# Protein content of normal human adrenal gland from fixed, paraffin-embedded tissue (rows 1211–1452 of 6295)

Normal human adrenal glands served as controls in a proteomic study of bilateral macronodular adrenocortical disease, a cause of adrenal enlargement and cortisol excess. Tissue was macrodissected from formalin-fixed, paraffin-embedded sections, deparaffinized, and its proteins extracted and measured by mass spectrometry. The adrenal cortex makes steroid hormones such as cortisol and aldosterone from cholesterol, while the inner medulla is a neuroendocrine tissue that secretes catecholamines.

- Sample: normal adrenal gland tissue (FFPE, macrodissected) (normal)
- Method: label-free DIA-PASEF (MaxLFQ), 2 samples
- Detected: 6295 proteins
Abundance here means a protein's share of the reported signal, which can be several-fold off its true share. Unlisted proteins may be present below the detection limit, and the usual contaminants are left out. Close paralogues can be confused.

{"symbol": "LMNB1", "protein name": "Lamin-B1", "abundance (ppm)": 160}
{"symbol": "APEX1", "protein name": "DNA repair nuclease/redox regulator APEX1", "abundance (ppm)": 160}
{"symbol": "TRIM25", "protein name": "E3 ubiquitin/ISG15 ligase TRIM25", "abundance (ppm)": 160}
{"symbol": "SOAT1", "protein name": "Sterol O-acyltransferase 1", "abundance (ppm)": 160}
{"symbol": "PPP1R7", "protein name": "Protein phosphatase 1 regulatory subunit 7", "abundance (ppm)": 160}
{"symbol": "KHSRP", "protein name": "Far upstream element-binding protein 2", "abundance (ppm)": 160}
{"symbol": "SMC3", "protein name": "Structural maintenance of chromosomes protein 3", "abundance (ppm)": 160}
{"symbol": "CD9", "protein name": "CD9 antigen", "abundance (ppm)": 160}
{"symbol": "WARS1", "protein name": "Tryptophan--tRNA ligase, cytoplasmic", "abundance (ppm)": 160}
{"symbol": "DNPH1", "protein name": "5-hydroxymethyl-dUMP N-hydrolase", "abundance (ppm)": 160}
{"symbol": "SARDH", "protein name": "Sarcosine dehydrogenase, mitochondrial", "abundance (ppm)": 160}
{"symbol": "TPMT", "protein name": "Thiopurine S-methyltransferase", "abundance (ppm)": 160}
{"symbol": "ME2", "protein name": "NAD-dependent malic enzyme, mitochondrial", "abundance (ppm)": 160}
{"symbol": "MRPL46", "protein name": "Large ribosomal subunit protein mL46", "abundance (ppm)": 160}
{"symbol": "ARF4", "protein name": "ADP-ribosylation factor 4", "abundance (ppm)": 160}
{"symbol": "ATAD1", "protein name": "Outer mitochondrial transmembrane helix translocase", "abundance (ppm)": 160}
{"symbol": "ALDH1B1", "protein name": "Aldehyde dehydrogenase X, mitochondrial", "abundance (ppm)": 160}
{"symbol": "CTBP2", "protein name": "C-terminal-binding protein 2", "abundance (ppm)": 160}
{"symbol": "NUP93", "protein name": "Nuclear pore complex protein Nup93", "abundance (ppm)": 160}
{"symbol": "PHPT1", "protein name": "14 kDa phosphohistidine phosphatase", "abundance (ppm)": 160}
{"symbol": "PON1", "protein name": "Serum paraoxonase/arylesterase 1", "abundance (ppm)": 160}
{"symbol": "PGLYRP2", "protein name": "N-acetylmuramoyl-L-alanine amidase", "abundance (ppm)": 150}
{"symbol": "COX7A2", "protein name": "Cytochrome c oxidase subunit 7A2, mitochondrial", "abundance (ppm)": 150}
{"symbol": "BCKDHA", "protein name": "2-oxoisovalerate dehydrogenase subunit alpha, mitochondrial", "abundance (ppm)": 150}
{"symbol": "PAFAH1B3", "protein name": "Platelet-activating factor acetylhydrolase IB subunit alpha1", "abundance (ppm)": 150}
{"symbol": "RALYL", "protein name": "RNA-binding Raly-like protein", "abundance (ppm)": 150}
{"symbol": "RTCB", "protein name": "RNA-splicing ligase RtcB homolog", "abundance (ppm)": 150}
{"symbol": "ADRM1", "protein name": "Proteasomal ubiquitin receptor ADRM1", "abundance (ppm)": 150}
{"symbol": "NEK9", "protein name": "Serine/threonine-protein kinase Nek9", "abundance (ppm)": 150}
{"symbol": "AP3D1", "protein name": "AP-3 complex subunit delta-1", "abundance (ppm)": 150}
{"symbol": "KNG1", "protein name": "Kininogen-1", "abundance (ppm)": 150}
{"symbol": "RBM47", "protein name": "RNA-binding protein 47", "abundance (ppm)": 150}
{"symbol": "CPOX", "protein name": "Oxygen-dependent coproporphyrinogen-III oxidase, mitochondrial", "abundance (ppm)": 150}
{"symbol": "NAGK", "protein name": "N-acetyl-D-glucosamine kinase", "abundance (ppm)": 150}
{"symbol": "SRRM2", "protein name": "Serine/arginine repetitive matrix protein 2", "abundance (ppm)": 150}
{"symbol": "CENPV", "protein name": "Centromere protein V", "abundance (ppm)": 150}
{"symbol": "EIF6", "protein name": "Eukaryotic translation initiation factor 6", "abundance (ppm)": 150}
{"symbol": "EPB41L1", "protein name": "Band 4.1-like protein 1", "abundance (ppm)": 150}
{"symbol": "MRPL39", "protein name": "Large ribosomal subunit protein mL39", "abundance (ppm)": 150}
{"symbol": "HDLBP", "protein name": "Vigilin", "abundance (ppm)": 150}
{"symbol": "UFC1", "protein name": "Ubiquitin-fold modifier-conjugating enzyme 1", "abundance (ppm)": 150}
{"symbol": "NDRG1", "protein name": "Protein NDRG1", "abundance (ppm)": 150}
{"symbol": "VPS4B", "protein name": "Vacuolar protein sorting-associated protein 4B", "abundance (ppm)": 150}
{"symbol": "TBL2", "protein name": "Transducin beta-like protein 2", "abundance (ppm)": 150}
{"symbol": "NHLRC2", "protein name": "NHL repeat-containing protein 2", "abundance (ppm)": 150}
{"symbol": "GSPT1", "protein name": "Eukaryotic peptide chain release factor GTP-binding subunit ERF3A", "abundance (ppm)": 150}
{"symbol": "SLC44A1", "protein name": "Choline transporter-like protein 1", "abundance (ppm)": 150}
{"symbol": "DERA", "protein name": "Deoxyribose-phosphate aldolase", "abundance (ppm)": 150}
{"symbol": "TPM2", "protein name": "Tropomyosin beta chain", "abundance (ppm)": 150}
{"symbol": "PFKL", "protein name": "ATP-dependent 6-phosphofructokinase, liver type", "abundance (ppm)": 150}
{"symbol": "TSN", "protein name": "Translin", "abundance (ppm)": 150}
{"symbol": "FSIP2", "protein name": "Fibrous sheath-interacting protein 2", "abundance (ppm)": 150}
{"symbol": "ATP1B3", "protein name": "Sodium/potassium-transporting ATPase subunit beta-3", "abundance (ppm)": 150}
{"symbol": "SURF4", "protein name": "Surfeit locus protein 4", "abundance (ppm)": 150}
{"symbol": "LRRC59", "protein name": "Leucine-rich repeat-containing protein 59", "abundance (ppm)": 150}
{"symbol": "SERPING1", "protein name": "Plasma protease C1 inhibitor", "abundance (ppm)": 150}
{"symbol": "DAD1", "protein name": "Dolichyl-diphosphooligosaccharide--protein glycosyltransferase subunit DAD1", "abundance (ppm)": 150}
{"symbol": "RUVBL2", "protein name": "RuvB-like 2", "abundance (ppm)": 150}
{"symbol": "SEC62", "protein name": "Translocation protein SEC62", "abundance (ppm)": 150}
{"symbol": "XRN2", "protein name": "5'-3' exoribonuclease 2", "abundance (ppm)": 150}
{"symbol": "RPS27", "protein name": "Small ribosomal subunit protein eS27", "abundance (ppm)": 150}
{"symbol": "BLMH", "protein name": "Bleomycin hydrolase", "abundance (ppm)": 150}
{"symbol": "HTRA2", "protein name": "Serine protease HTRA2, mitochondrial", "abundance (ppm)": 150}
{"symbol": "YARS1", "protein name": "Tyrosine--tRNA ligase, cytoplasmic", "abundance (ppm)": 150}
{"symbol": "MRPS27", "protein name": "Small ribosomal subunit protein mS27", "abundance (ppm)": 150}
{"symbol": "TMED2", "protein name": "Transmembrane emp24 domain-containing protein 2", "abundance (ppm)": 150}
{"symbol": "SELENBP1", "protein name": "Methanethiol oxidase", "abundance (ppm)": 150}
{"symbol": "TPPP3", "protein name": "Tubulin polymerization-promoting protein family member 3", "abundance (ppm)": 150}
{"symbol": "NUCB2", "protein name": "Nucleobindin-2", "abundance (ppm)": 150}
{"symbol": "DSTN", "protein name": "Destrin", "abundance (ppm)": 150}
{"symbol": "STX7", "protein name": "Syntaxin-7", "abundance (ppm)": 150}
{"symbol": "ESYT2", "protein name": "Extended synaptotagmin-2", "abundance (ppm)": 150}
{"symbol": "TTR", "protein name": "Transthyretin", "abundance (ppm)": 150}
{"symbol": "WDR19", "protein name": "WD repeat-containing protein 19", "abundance (ppm)": 150}
{"symbol": "ALDH1L1", "protein name": "Cytosolic 10-formyltetrahydrofolate dehydrogenase", "abundance (ppm)": 150}
{"symbol": "STT3B", "protein name": "Dolichyl-diphosphooligosaccharide--protein glycosyltransferase subunit STT3B", "abundance (ppm)": 150}
{"symbol": "CTNNA2", "protein name": "Catenin alpha-2", "abundance (ppm)": 150}
{"symbol": "ITIH1", "protein name": "Inter-alpha-trypsin inhibitor heavy chain H1", "abundance (ppm)": 150}
{"symbol": "ITGB1", "protein name": "Integrin beta-1", "abundance (ppm)": 150}
{"symbol": "UCHL1", "protein name": "Ubiquitin carboxyl-terminal hydrolase isozyme L1", "abundance (ppm)": 150}
{"symbol": "RBBP7", "protein name": "Histone-binding protein RBBP7", "abundance (ppm)": 150}
{"symbol": "CERS2", "protein name": "Ceramide synthase 2", "abundance (ppm)": 150}
{"symbol": "ALDH18A1", "protein name": "Delta-1-pyrroline-5-carboxylate synthase", "abundance (ppm)": 150}
{"symbol": "EXOC2", "protein name": "Exocyst complex component 2", "abundance (ppm)": 150}
{"symbol": "MYLK", "protein name": "Myosin light chain kinase, smooth muscle", "abundance (ppm)": 150}
{"symbol": "APMAP", "protein name": "Adipocyte plasma membrane-associated protein", "abundance (ppm)": 150}
{"symbol": "ACTR1B", "protein name": "Beta-centractin", "abundance (ppm)": 150}
{"symbol": "PTPMT1", "protein name": "Phosphatidylglycerophosphatase and protein-tyrosine phosphatase 1", "abundance (ppm)": 150}
{"symbol": "F9", "protein name": "Coagulation factor IX", "abundance (ppm)": 150}
{"symbol": "MTCH1", "protein name": "Mitochondrial carrier homolog 1", "abundance (ppm)": 150}
{"symbol": "NUMA1", "protein name": "Nuclear mitotic apparatus protein 1", "abundance (ppm)": 150}
{"symbol": "XPO1", "protein name": "Exportin-1", "abundance (ppm)": 150}
{"symbol": "SEC61A1", "protein name": "Protein transport protein Sec61 subunit alpha isoform 1", "abundance (ppm)": 150}
{"symbol": "SPRYD4", "protein name": "SPRY domain-containing protein 4", "abundance (ppm)": 150}
{"symbol": "DPY19L3", "protein name": "Protein C-mannosyl-transferase DPY19L3", "abundance (ppm)": 150}
{"symbol": "RPS6KA3", "protein name": "Ribosomal protein S6 kinase alpha-3", "abundance (ppm)": 150}
{"symbol": "CYP51A1", "protein name": "Lanosterol 14-alpha demethylase", "abundance (ppm)": 150}
{"symbol": "RDH13", "protein name": "Retinol dehydrogenase 13", "abundance (ppm)": 150}
{"symbol": "COTL1", "protein name": "Coactosin-like protein", "abundance (ppm)": 150}
{"symbol": "KTN1", "protein name": "Kinectin", "abundance (ppm)": 150}
{"symbol": "LUC7L2", "protein name": "Putative RNA-binding protein Luc7-like 2", "abundance (ppm)": 150}
{"symbol": "ATL3", "protein name": "Atlastin-3", "abundance (ppm)": 140}
{"symbol": "LAMC3", "protein name": "Laminin subunit gamma-3", "abundance (ppm)": 140}
{"symbol": "RPL12", "protein name": "Large ribosomal subunit protein uL11", "abundance (ppm)": 140}
{"symbol": "DCTN1", "protein name": "Dynactin subunit 1", "abundance (ppm)": 140}
{"symbol": "MTDH", "protein name": "Protein LYRIC", "abundance (ppm)": 140}
{"symbol": "OSBP", "protein name": "Oxysterol-binding protein 1", "abundance (ppm)": 140}
{"symbol": "ARAP1", "protein name": "Arf-GAP with Rho-GAP domain, ANK repeat and PH domain-containing protein 1", "abundance (ppm)": 140}
{"symbol": "SRP72", "protein name": "Signal recognition particle subunit SRP72", "abundance (ppm)": 140}
{"symbol": "TEX9", "protein name": "Testis-expressed protein 9", "abundance (ppm)": 140}
{"symbol": "CHMP4B", "protein name": "Charged multivesicular body protein 4b", "abundance (ppm)": 140}
{"symbol": "TMEM106B", "protein name": "Transmembrane protein 106B", "abundance (ppm)": 140}
{"symbol": "PAM", "protein name": "Peptidyl-glycine alpha-amidating monooxygenase", "abundance (ppm)": 140}
{"symbol": "PRMT1", "protein name": "Protein arginine N-methyltransferase 1", "abundance (ppm)": 140}
{"symbol": "HEXB", "protein name": "Beta-hexosaminidase subunit beta", "abundance (ppm)": 140}
{"symbol": "PSIP1", "protein name": "PC4 and SFRS1-interacting protein", "abundance (ppm)": 140}
{"symbol": "QARS1", "protein name": "Glutamine--tRNA ligase", "abundance (ppm)": 140}
{"symbol": "SLC66A3", "protein name": "Solute carrier family 66 member 3", "abundance (ppm)": 140}
{"symbol": "SARS1", "protein name": "Serine--tRNA ligase, cytoplasmic", "abundance (ppm)": 140}
{"symbol": "TPM3", "protein name": "Tropomyosin alpha-3 chain", "abundance (ppm)": 140}
{"symbol": "ARSA", "protein name": "Arylsulfatase A", "abundance (ppm)": 140}
{"symbol": "APOL2", "protein name": "Apolipoprotein L2", "abundance (ppm)": 140}
{"symbol": "TPD52L1", "protein name": "Tumor protein D53", "abundance (ppm)": 140}
{"symbol": "AGRN", "protein name": "Agrin", "abundance (ppm)": 140}
{"symbol": "H6PD", "protein name": "GDH/6PGL endoplasmic bifunctional protein", "abundance (ppm)": 140}
{"symbol": "MPV17", "protein name": "Mitochondrial inner membrane protein Mpv17", "abundance (ppm)": 140}
{"symbol": "GHDC", "protein name": "GH3 domain-containing protein", "abundance (ppm)": 140}
{"symbol": "LYPLA1", "protein name": "Acyl-protein thioesterase 1", "abundance (ppm)": 140}
{"symbol": "GOLT1B", "protein name": "Vesicle transport protein GOT1B", "abundance (ppm)": 140}
{"symbol": "AUH", "protein name": "Methylglutaconyl-CoA hydratase, mitochondrial", "abundance (ppm)": 140}
{"symbol": "MAP3K5", "protein name": "Mitogen-activated protein kinase kinase kinase 5", "abundance (ppm)": 140}
{"symbol": "RNH1", "protein name": "Ribonuclease inhibitor", "abundance (ppm)": 140}
{"symbol": "PFN2", "protein name": "Profilin-2", "abundance (ppm)": 140}
{"symbol": "PARP4", "protein name": "Protein mono-ADP-ribosyltransferase PARP4", "abundance (ppm)": 140}
{"symbol": "GPD2", "protein name": "Glycerol-3-phosphate dehydrogenase, mitochondrial", "abundance (ppm)": 140}
{"symbol": "TPD52L2", "protein name": "Tumor protein D54", "abundance (ppm)": 140}
{"symbol": "SERPIND1", "protein name": "Heparin cofactor 2", "abundance (ppm)": 140}
{"symbol": "CA1", "protein name": "Carbonic anhydrase 1", "abundance (ppm)": 140}
{"symbol": "SNRPD1", "protein name": "Small nuclear ribonucleoprotein Sm D1", "abundance (ppm)": 140}
{"symbol": "SLC27A6", "protein name": "Long-chain fatty acid transport protein 6", "abundance (ppm)": 140}
{"symbol": "HARS2", "protein name": "Histidine--tRNA ligase, mitochondrial", "abundance (ppm)": 140}
{"symbol": "TRIP11", "protein name": "Thyroid receptor-interacting protein 11", "abundance (ppm)": 140}
{"symbol": "RRBP1", "protein name": "Ribosome-binding protein 1", "abundance (ppm)": 140}
{"symbol": "SRSF10", "protein name": "Serine/arginine-rich splicing factor 10", "abundance (ppm)": 140}
{"symbol": "SNRPA1", "protein name": "U2 small nuclear ribonucleoprotein A'", "abundance (ppm)": 140}
{"symbol": "ITGA1", "protein name": "Integrin alpha-1", "abundance (ppm)": 140}
{"symbol": "COL15A1", "protein name": "Collagen alpha-1(XV) chain", "abundance (ppm)": 140}
{"symbol": "FERMT2", "protein name": "Fermitin family homolog 2", "abundance (ppm)": 140}
{"symbol": "MRPL40", "protein name": "Large ribosomal subunit protein mL40", "abundance (ppm)": 140}
{"symbol": "MFSD10", "protein name": "Major facilitator superfamily domain-containing protein 10", "abundance (ppm)": 140}
{"symbol": "SEPTIN4", "protein name": "Septin-4", "abundance (ppm)": 140}
{"symbol": "ARMC1", "protein name": "Armadillo repeat-containing protein 1", "abundance (ppm)": 140}
{"symbol": "PSMB3", "protein name": "Proteasome subunit beta type-3", "abundance (ppm)": 140}
{"symbol": "TIMMDC1", "protein name": "Complex I assembly factor TIMMDC1, mitochondrial", "abundance (ppm)": 140}
{"symbol": "RTN3", "protein name": "Reticulon-3", "abundance (ppm)": 140}
{"symbol": "SMS", "protein name": "Spermine synthase", "abundance (ppm)": 140}
{"symbol": "SUMF2", "protein name": "Inactive C-alpha-formylglycine-generating enzyme 2", "abundance (ppm)": 140}
{"symbol": "RETREG3", "protein name": "Reticulophagy regulator 3", "abundance (ppm)": 140}
{"symbol": "ACTR1A", "protein name": "Alpha-centractin", "abundance (ppm)": 140}
{"symbol": "UBA5", "protein name": "Ubiquitin-like modifier-activating enzyme 5", "abundance (ppm)": 140}
{"symbol": "H1-4", "protein name": "Histone H1.4", "abundance (ppm)": 140}
{"symbol": "MAPK9", "protein name": "Mitogen-activated protein kinase 9", "abundance (ppm)": 140}
{"symbol": "EFTUD2", "protein name": "116 kDa U5 small nuclear ribonucleoprotein component", "abundance (ppm)": 140}
{"symbol": "STARD7", "protein name": "StAR-related lipid transfer protein 7, mitochondrial", "abundance (ppm)": 140}
{"symbol": "SCARB2", "protein name": "Lysosome membrane protein 2", "abundance (ppm)": 140}
{"symbol": "STMN1", "protein name": "Stathmin", "abundance (ppm)": 140}
{"symbol": "RABL6", "protein name": "Rab-like protein 6", "abundance (ppm)": 140}
{"symbol": "PPP5C", "protein name": "Serine/threonine-protein phosphatase 5", "abundance (ppm)": 140}
{"symbol": "FN3K", "protein name": "Fructosamine-3-kinase", "abundance (ppm)": 140}
{"symbol": "CLPP", "protein name": "ATP-dependent Clp protease proteolytic subunit, mitochondrial", "abundance (ppm)": 140}
{"symbol": "MRC1", "protein name": "Macrophage mannose receptor 1", "abundance (ppm)": 140}
{"symbol": "SCO2", "protein name": "Protein SCO2 homolog, mitochondrial", "abundance (ppm)": 140}
{"symbol": "PPA1", "protein name": "Inorganic pyrophosphatase", "abundance (ppm)": 140}
{"symbol": "MLYCD", "protein name": "Malonyl-CoA decarboxylase, mitochondrial", "abundance (ppm)": 140}
{"symbol": "G3BP1", "protein name": "Ras GTPase-activating protein-binding protein 1", "abundance (ppm)": 140}
{"symbol": "PDCD4", "protein name": "Programmed cell death protein 4", "abundance (ppm)": 130}
{"symbol": "LYPLAL1", "protein name": "Lysophospholipase-like protein 1", "abundance (ppm)": 130}
{"symbol": "EIF5A", "protein name": "Eukaryotic translation initiation factor 5A-1", "abundance (ppm)": 130}
{"symbol": "CYBA", "protein name": "Cytochrome b-245 light chain", "abundance (ppm)": 130}
{"symbol": "NIF3L1", "protein name": "NIF3-like protein 1", "abundance (ppm)": 130}
{"symbol": "ELOB", "protein name": "Elongin-B", "abundance (ppm)": 130}
{"symbol": "RRAGA", "protein name": "Ras-related GTP-binding protein A", "abundance (ppm)": 130}
{"symbol": "CCDC146", "protein name": "Coiled-coil domain-containing protein 146", "abundance (ppm)": 130}
{"symbol": "PYCR3", "protein name": "Pyrroline-5-carboxylate reductase 3", "abundance (ppm)": 130}
{"symbol": "METAP2", "protein name": "Methionine aminopeptidase 2", "abundance (ppm)": 130}
{"symbol": "KARS1", "protein name": "Lysine--tRNA ligase", "abundance (ppm)": 130}
{"symbol": "NECAP2", "protein name": "Adaptin ear-binding coat-associated protein 2", "abundance (ppm)": 130}
{"symbol": "PSPC1", "protein name": "Paraspeckle component 1", "abundance (ppm)": 130}
{"symbol": "TMSB4X", "protein name": "Thymosin beta-4", "abundance (ppm)": 130}
{"symbol": "ACOT13", "protein name": "Acyl-coenzyme A thioesterase 13", "abundance (ppm)": 130}
{"symbol": "FADS2", "protein name": "Acyl-CoA 6-desaturase", "abundance (ppm)": 130}
{"symbol": "DHRS7", "protein name": "Dehydrogenase/reductase SDR family member 7", "abundance (ppm)": 130}
{"symbol": "VPS26A", "protein name": "Vacuolar protein sorting-associated protein 26A", "abundance (ppm)": 130}
{"symbol": "SMC1A", "protein name": "Structural maintenance of chromosomes protein 1A", "abundance (ppm)": 130}
{"symbol": "PRPS1", "protein name": "Ribose-phosphate pyrophosphokinase 1", "abundance (ppm)": 130}
{"symbol": "C9", "protein name": "Complement component C9", "abundance (ppm)": 130}
{"symbol": "C1QC", "protein name": "Complement C1q subcomponent subunit C", "abundance (ppm)": 130}
{"symbol": "TCEAL5/TCEAL3", "protein name": "Transcription elongation factor A protein-like 5", "abundance (ppm)": 130}
{"symbol": "RAB1A", "protein name": "Ras-related protein Rab-1A", "abundance (ppm)": 130}
{"symbol": "DHODH", "protein name": "Dihydroorotate dehydrogenase (quinone), mitochondrial", "abundance (ppm)": 130}
{"symbol": "GRPEL1", "protein name": "GrpE protein homolog 1, mitochondrial", "abundance (ppm)": 130}
{"symbol": "PCM1", "protein name": "Pericentriolar material 1 protein", "abundance (ppm)": 130}
{"symbol": "RUSF1", "protein name": "RUS family member 1", "abundance (ppm)": 130}
{"symbol": "EPHX2", "protein name": "Bifunctional epoxide hydrolase 2", "abundance (ppm)": 130}
{"symbol": "MPDU1", "protein name": "Mannose-P-dolichol utilization defect 1 protein", "abundance (ppm)": 130}
{"symbol": "HDAC2", "protein name": "Histone deacetylase 2", "abundance (ppm)": 130}
{"symbol": "TGFB1I1", "protein name": "Transforming growth factor beta-1-induced transcript 1 protein", "abundance (ppm)": 130}
{"symbol": "ACAD11", "protein name": "Acyl-CoA dehydrogenase family member 11", "abundance (ppm)": 130}
{"symbol": "ATP6V0A1", "protein name": "V-type proton ATPase 116 kDa subunit a 1", "abundance (ppm)": 130}
{"symbol": "ADD1", "protein name": "Alpha-adducin", "abundance (ppm)": 130}
{"symbol": "GMPPB", "protein name": "Mannose-1-phosphate guanylyltransferase catalytic subunit beta", "abundance (ppm)": 130}
{"symbol": "AP2A2", "protein name": "AP-2 complex subunit alpha-2", "abundance (ppm)": 130}
{"symbol": "NTPCR", "protein name": "Cancer-related nucleoside-triphosphatase", "abundance (ppm)": 130}
{"symbol": "CNOT1", "protein name": "CCR4-NOT transcription complex subunit 1", "abundance (ppm)": 130}
{"symbol": "GSTZ1", "protein name": "Maleylacetoacetate isomerase", "abundance (ppm)": 130}
{"symbol": "ABCA8", "protein name": "ABC-type organic anion transporter ABCA8", "abundance (ppm)": 130}
{"symbol": "PRPSAP2", "protein name": "Phosphoribosyl pyrophosphate synthase-associated protein 2", "abundance (ppm)": 130}
{"symbol": "MYO5A", "protein name": "Unconventional myosin-Va", "abundance (ppm)": 130}
{"symbol": "IGF2R", "protein name": "Cation-independent mannose-6-phosphate receptor", "abundance (ppm)": 130}
{"symbol": "CTNND1", "protein name": "Catenin delta-1", "abundance (ppm)": 130}
{"symbol": "CKMT2", "protein name": "Creatine kinase S-type, mitochondrial", "abundance (ppm)": 130}
{"symbol": "PURB", "protein name": "Transcriptional regulator protein Pur-beta", "abundance (ppm)": 130}
{"symbol": "MATN2", "protein name": "Matrilin-2", "abundance (ppm)": 130}
{"symbol": "UBXN1", "protein name": "UBX domain-containing protein 1", "abundance (ppm)": 130}
{"symbol": "SYNM", "protein name": "Synemin", "abundance (ppm)": 130}
{"symbol": "TFG", "protein name": "Protein TFG", "abundance (ppm)": 130}
{"symbol": "MOCS1", "protein name": "Molybdenum cofactor biosynthesis protein 1", "abundance (ppm)": 130}
{"symbol": "HNRNPAB", "protein name": "Heterogeneous nuclear ribonucleoprotein A/B", "abundance (ppm)": 130}
{"symbol": "C8G", "protein name": "Complement component C8 gamma chain", "abundance (ppm)": 130}
{"symbol": "IGHG4", "protein name": "Immunoglobulin heavy constant gamma 4", "abundance (ppm)": 130}
{"symbol": "PRKCA", "protein name": "Protein kinase C alpha type", "abundance (ppm)": 130}
{"symbol": "MAPK14", "protein name": "Mitogen-activated protein kinase 14", "abundance (ppm)": 130}
{"symbol": "DARS2", "protein name": "Aspartate--tRNA ligase, mitochondrial", "abundance (ppm)": 130}
{"symbol": "PTPN6", "protein name": "Tyrosine-protein phosphatase non-receptor type 6", "abundance (ppm)": 130}
{"symbol": "UBXN6", "protein name": "UBX domain-containing protein 6", "abundance (ppm)": 130}
{"symbol": "MKS1", "protein name": "Tectonic-like complex member MKS1", "abundance (ppm)": 130}
{"symbol": "SNAP23", "protein name": "Synaptosomal-associated protein 23", "abundance (ppm)": 130}
{"symbol": "CES1", "protein name": "Liver carboxylesterase 1", "abundance (ppm)": 130}
{"symbol": "PMPCB", "protein name": "Mitochondrial-processing peptidase subunit beta", "abundance (ppm)": 130}
{"symbol": "DLK1", "protein name": "Protein delta homolog 1", "abundance (ppm)": 130}
{"symbol": "GNAQ", "protein name": "Guanine nucleotide-binding protein G(q) subunit alpha", "abundance (ppm)": 130}
{"symbol": "DPM1", "protein name": "Dolichol-phosphate mannosyltransferase subunit 1", "abundance (ppm)": 130}